# Glycine max LOC100794481 – Ribonuclease [I1KBV2]

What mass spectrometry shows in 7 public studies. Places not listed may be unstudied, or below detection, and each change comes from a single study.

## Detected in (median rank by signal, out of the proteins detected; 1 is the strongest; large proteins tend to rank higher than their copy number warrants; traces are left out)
* tofu — no. 140 of 1300 (1 study)
* alternative protein food — no. 400 of 4300 (1 study)
* root — no. 480 of 5500 (1 study)
* miso (microbial community with Glycine max) — no. 220 of 1200 (1 study)
* seed — no. 490 of 3500 (1 study)
* leaf — no. 580 of 4500 (2 studies, 460 to 710)
* radicle — no. 600 of 3100 (1 study)